Title: CPA5 – Carboxypeptidase A5 in Homo sapiens

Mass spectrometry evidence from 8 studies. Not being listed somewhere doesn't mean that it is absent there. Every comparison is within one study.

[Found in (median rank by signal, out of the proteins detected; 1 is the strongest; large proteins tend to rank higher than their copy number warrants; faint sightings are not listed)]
* exocrine pancreas  no. 870 of 5800 (2 studies, 360 to 1400)
* stool  no. 260 of 370 (1 study)
* feces (microbial community with Homo sapiens)  no. 370 of 550 (1 study)
* sperm  no. 1200 of 3800 (4 studies, 550 to 1800)

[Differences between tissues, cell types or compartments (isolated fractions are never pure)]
* Homo sapiens; ductal organoids vs exocrine tissue: quantified only in Exocrine tissue (n=2)
* Homo sapiens; islets vs exocrine tissue, non-pregnant: 4-fold lower (n=6)